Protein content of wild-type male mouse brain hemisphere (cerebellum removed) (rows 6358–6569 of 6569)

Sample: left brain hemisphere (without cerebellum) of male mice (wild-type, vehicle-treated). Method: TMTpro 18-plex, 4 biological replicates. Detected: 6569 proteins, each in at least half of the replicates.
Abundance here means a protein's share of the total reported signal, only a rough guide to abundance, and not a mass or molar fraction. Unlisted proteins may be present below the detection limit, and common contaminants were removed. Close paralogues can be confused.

Symbol	Protein name	Abundance (ppm)
Slc25a31	ADP/ATP translocase 4	2.7
Znf536	Zinc finger protein 536	2.7
Q8K039	Uncharacterized protein KIAA1143 homolog	2.7
Tmem184b	Transmembrane protein 184B	2.7
Smtn	Smoothelin	2.7
Chpt1	Cholinephosphotransferase 1	2.7
Rngtt	mRNA-capping enzyme	2.7
Kcnmb4	Calcium-activated potassium channel subunit beta-4	2.7
Lrp12	Low-density lipoprotein receptor-related protein 12	2.7
Tmem237	Transmembrane protein 237	2.7
Ptprc	Receptor-type tyrosine-protein phosphatase C	2.7
Cybc1	Cytochrome b-245 chaperone 1	2.7
Ccdc73	Coiled-coil domain-containing protein 73	2.7
Epn3	Epsin-3	2.7
Npy	Pro-neuropeptide Y	2.7
Ppp1r14a	Protein phosphatase 1 regulatory subunit 14A	2.6
Pla2g12a	Group XIIA secretory phospholipase A2	2.6
Ddx59	Probable ATP-dependent RNA helicase DDX59	2.6
Slc12a4	Solute carrier family 12 member 4	2.6
Pnoc	Prepronociceptin	2.6
Stk32a	Serine/threonine-protein kinase 32A	2.6
Psen1	Presenilin-1	2.6
Pdp2	[Pyruvate dehydrogenase [acetyl-transferring]]-phosphatase 2, mitochondrial	2.6
Zcchc8	Zinc finger CCHC domain-containing protein 8	2.6
Lrrc20	Leucine-rich repeat-containing protein 20	2.6
Aven	Cell death regulator Aven	2.6
Timm8b	Mitochondrial import inner membrane translocase subunit Tim8 B	2.6
Dnttip2	Deoxynucleotidyltransferase terminal-interacting protein 2	2.6
Cdh12	Cadherin-12	2.6
Myo5b	Unconventional myosin-Vb	2.5
Snx24	Sorting nexin-24	2.5
Dop1a	Protein DOP1A	2.5
Tubgcp4	Gamma-tubulin complex component 4	2.5
Egln1	Egl nine homolog 1	2.5
Drd1	D(1A) dopamine receptor	2.5
Casr	Extracellular calcium-sensing receptor	2.5
Susd5	Sushi domain containing 5	2.5
Ppp4r3b/Ppp4r3a	Serine/threonine-protein phosphatase 4 regulatory subunit 3B	2.5
Cgn	Cingulin	2.5
Fchsd1/Cd151	F-BAR and double SH3 domains protein 1	2.5
Hsf1	Heat shock factor protein 1	2.5
Marcksl1	MARCKS-related protein	2.5
Znhit6	Box C/D snoRNA protein 1	2.5
Zeb1	Zinc finger E-box-binding homeobox 1	2.5
Fkbp7	Peptidyl-prolyl cis-trans isomerase FKBP7	2.4
Yipf3	Protein YIPF3	2.4
Aspm	Abnormal spindle-like microcephaly-associated protein homolog	2.4
Col2a1	Collagen alpha-1(II) chain	2.4
Ccdc92b	Coiled-coil domain containing 92B	2.4
Ssh1	Protein phosphatase Slingshot homolog 1	2.4
Trim36	E3 ubiquitin-protein ligase Trim36	2.4
Nup43	Nucleoporin Nup43	2.4
Rigi	Antiviral innate immune response receptor RIG-I	2.4
Lrfn2	Leucine-rich repeat and fibronectin type-III domain-containing protein 2	2.3
Ldlrap1	Low density lipoprotein receptor adapter protein 1	2.3
Pphln1	Periphilin-1	2.3
Plppr5	Phospholipid phosphatase-related protein type 5	2.3
Pggt1b	Geranylgeranyl transferase type-1 subunit beta	2.3
Secisbp2l	Selenocysteine insertion sequence-binding protein 2-like	2.3
Fkbp9	Peptidyl-prolyl cis-trans isomerase FKBP9	2.3
Crhr2/Crhr1	Corticotropin-releasing factor receptor 2	2.3
Lca5	Lebercilin	2.3
Ctu1	Cytoplasmic tRNA 2-thiolation protein 1	2.3
Sfxn2	Sideroflexin-2	2.2
Ash1l	Histone-lysine N-methyltransferase ASH1L	2.2
Ahsa2	Activator of 90 kDa heat shock protein ATPase homolog 2	2.2
Eif4enif1	Eukaryotic translation initiation factor 4E transporter	2.2
Ldb1	LIM domain-binding protein 1	2.2
Ttc27	Tetratricopeptide repeat protein 27	2.2
Cry2	Cryptochrome-2	2.2
Sh3rf1	E3 ubiquitin-protein ligase SH3RF1	2.2
Nacc2	Nucleus accumbens-associated protein 2	2.2
Rrs1	Ribosome biogenesis regulatory protein homolog	2.2
Ccser2	Serine-rich coiled-coil domain-containing protein 2	2.2
Apbb1ip	Amyloid beta A4 precursor protein-binding family B member 1-interacting protein	2.2
Cptp	Ceramide-1-phosphate transfer protein	2.1
Mgat3	Mannoside acetylglucosaminyltransferase 3	2.1
Rhbdf1	Inactive rhomboid protein 1	2.1
Rfc1	Replication factor C subunit 1	2.1
Uqcc4	Ubiquinol-cytochrome c reductase complex assembly factor 4	2.1
Gng3	Guanine nucleotide-binding protein G(I)/G(S)/G(O) subunit gamma-3	2.1
Atp11b	Phospholipid-transporting ATPase IF	2.1
Hrh3	Histamine H3 receptor	2.1
Ppp1r3d	Protein phosphatase 1 regulatory subunit	2.1
Slc24a3	Sodium/potassium/calcium exchanger 3	2.1
Trmt44	Probable tRNA (uracil-O(2)-)-methyltransferase	2
Dcp1a	mRNA-decapping enzyme 1A	2
Lss	Lanosterol synthase	2
Rai14	Ankycorbin	2
Zbtb18	Zinc finger and BTB domain-containing protein 18	2
Apob	Apolipoprotein B-100	2
Rapgefl1	Rap guanine nucleotide exchange factor-like 1	1.9
Abca1	Phospholipid-transporting ATPase ABCA1	1.9
Kat14	Cysteine-rich protein 2-binding protein	1.9
Fgd6	FYVE, RhoGEF and PH domain-containing protein 6	1.9
Nudt12	NAD-capped RNA hydrolase NUDT12	1.9
Tmem151a	Transmembrane protein 151A	1.9
Exph5	Exophilin-5	1.9
Kptn	KICSTOR complex protein kaptin	1.9
Nlrp6	NACHT, LRR and PYD domains-containing protein 6	1.9
Bacc1	BPTF-associated chromatin complex component 1	1.9
Rtn2	Reticulon-2	1.9
Stxbp4	Syntaxin-binding protein 4	1.9
Ugt8	2-hydroxyacylsphingosine 1-beta-galactosyltransferase	1.8
Mtfmt	Methionyl-tRNA formyltransferase, mitochondrial	1.8
Utp3	Something about silencing protein 10	1.8
Cfap74	Cilia- and flagella-associated protein 74	1.8
Dcun1d4	DCN1-like protein 4	1.8
Phactr4	Phosphatase and actin regulator 4	1.8
Q8BGC1	UPF0489 protein C5orf22 homolog	1.8
Ebp	3-beta-hydroxysteroid-Delta(8),Delta(7)-isomerase	1.8
Minar2	Major intrinsically disordered NOTCH2-binding receptor 1-like homolog	1.8
Unc80	Protein unc-80 homolog	1.8
Hacl1	2-hydroxyacyl-CoA lyase 1	1.8
Arhgef4	Rho guanine nucleotide exchange factor 4	1.7
Gjb1	Gap junction beta-1 protein	1.7
Ecel1	Endothelin-converting enzyme-like 1	1.7
Trerf1	Transcriptional-regulating factor 1	1.7
Ece2/Eef1akmt4-Ece2	Endothelin-converting enzyme 2	1.7
Nsd2	Histone-lysine N-methyltransferase NSD2	1.7
Atxn1l	Ataxin-1-like	1.7
Slc35e1	Solute carrier family 35 member E1	1.7
Trim37	E3 ubiquitin-protein ligase TRIM37	1.7
Syne2	Nesprin-2	1.7
Fgg	Fibrinogen gamma chain	1.7
Slc25a16	Solute carrier family 25 member 16	1.6
Tspan15	Tetraspanin-15	1.6
Rusc2	AP-4 complex accessory subunit RUSC2	1.6
Cog8	Conserved oligomeric Golgi complex subunit 8	1.6
Plekhg5	Pleckstrin homology domain-containing family G member 5	1.6
Ccdc141	Coiled-coil domain-containing protein 141	1.6
Trim24	Transcription intermediary factor 1-alpha	1.6
Nde1	Nuclear distribution protein nudE homolog 1	1.6
Brd1	Bromodomain-containing protein 1	1.6
Vgll4	Transcription cofactor vestigial-like protein 4	1.6
Igsf9b	Protein turtle homolog B	1.6
Nfatc4	Nuclear factor of activated T cells, cytoplasmic, calcineurin dependent 4	1.5
Grwd1	Glutamate-rich WD repeat-containing protein 1	1.5
Slc4a1ap	Solute carrier family 4 (anion exchanger), member 1, adaptor protein	1.5
Fbrsl1	Fibrosin-like 1	1.5
Adra2a	Alpha-2A adrenergic receptor	1.5
Fyco1	FYVE and coiled-coil domain-containing protein 1	1.5
Inip	SOSS complex subunit C	1.5
Pak6	Serine/threonine-protein kinase PAK 6	1.5
Epha6	Ephrin type-A receptor 6	1.5
Tmem25	Transmembrane protein 25	1.4
Smc4	Structural maintenance of chromosomes protein 4	1.4
Setd1a	Histone-lysine N-methyltransferase SETD1A	1.4
Chd1	Chromodomain-helicase-DNA-binding protein 1	1.4
Steap3	Metalloreductase STEAP3	1.4
Dusp22	Dual specificity protein phosphatase 22	1.4
Lifr	Leukemia inhibitory factor receptor	1.4
Npy2r	Neuropeptide Y receptor type 2	1.4
Rad54l2/Nab1	Helicase ARIP4	1.4
Vamp8	Vesicle-associated membrane protein 8	1.4
Scn3a	Sodium channel protein type 3 subunit alpha	1.3
Klhl26	Kelch-like protein 26	1.3
Nsmce3	Non-structural maintenance of chromosomes element 3 homolog	1.3
Ccne1	G1/S-specific cyclin-E1	1.3
Kdm4b	Lysine-specific demethylase 4B	1.3
Rnf130	E3 ubiquitin-protein ligase RNF130	1.3
Narf	Nuclear prelamin A recognition factor	1.3
Lhfpl3	LHFPL tetraspan subfamily member 3 protein	1.3
Ppm1k	Protein phosphatase Mn(2+)-dependent 1K	1.3
Itfg2	KICSTOR complex protein ITFG2	1.2
Arhgef28	Rho guanine nucleotide exchange factor 28	1.2
Kmt2d	Histone-lysine N-methyltransferase 2D	1.2
Afap1	Actin filament-associated protein 1	1.2
Frat1	Proto-oncogene FRAT1	1.2
Spry4	Protein sprouty homolog 4	1.2
Adrb1	Beta-1 adrenergic receptor	1.2
Golm1/Gosr2	Golgi membrane protein 1	1.2
Oard1	ADP-ribose glycohydrolase OARD1	1.2
Rhobtb2/Rhobtb1	Rho-related BTB domain-containing protein 2	1.1
Panx1	Pannexin-1	1.1
Ptgs1/Ptgs2	Prostaglandin G/H synthase 1	1.1
Pcdh8	Protocadherin-8	1.1
Zbtb47	Zinc finger and BTB domain containing 47	1
Rnf6	E3 ubiquitin-protein ligase RNF6	1
Adra1a	Alpha-1A adrenergic receptor	1
Chml	Rab proteins geranylgeranyltransferase component A 2	1
Snip1	Smad nuclear-interacting protein 1	1
Mpp7	MAGUK p55 subfamily member 7	1
Radil	Ras-associating and dilute domain-containing protein	0.96
Sox13	Transcription factor SOX-13	0.95
Riox1	Ribosomal oxygenase 1	0.87
Ubald1	UBA-like domain-containing protein 1	0.82
Epb41l4a	Band 4.1-like protein 4A	0.82
Arhgef26	Rho guanine nucleotide exchange factor 26	0.81
Afap1l1	Actin filament-associated protein 1-like 1	0.81
Hmces	Abasic site processing protein HMCES	0.78
Shprh	E3 ubiquitin-protein ligase SHPRH	0.78
Rexo1	RNA exonuclease 1 homolog	0.78
Megf10	Multiple epidermal growth factor-like domains protein 10	0.77
Cdr2l	Cerebellar degeneration-related protein 2-like	0.76
Atp23	Mitochondrial inner membrane protease ATP23 homolog	0.75
Rnf180	E3 ubiquitin-protein ligase RNF180	0.74
Ggt1	Glutathione hydrolase 1 proenzyme	0.73
Eppk1	Epiplakin	0.73
Smoc1	SPARC-related modular calcium-binding protein 1	0.71
Fv1	Friend virus susceptibility protein 1	0.69
Sfswap	Splicing factor, suppressor of white-apricot homolog	0.69
Dop1b	Protein DOP1B	0.69
Fam149b1	Primary cilium assembly protein FAM149B1	0.61
Eml3	Echinoderm microtubule-associated protein-like 3	0.55
Hycc1	Hyccin	0.51
Lrrn3	Leucine-rich repeat neuronal protein 3	0.49
Ccdc186	Coiled-coil domain-containing protein 186	0.4
Aig1	Androgen-induced gene 1 protein	0.23
Lrrc45	Leucine-rich repeat-containing protein 45	0.2
Mast2	Microtubule-associated serine/threonine-protein kinase 2	0.2
Ankzf1	tRNA endonuclease ANKZF1	0.2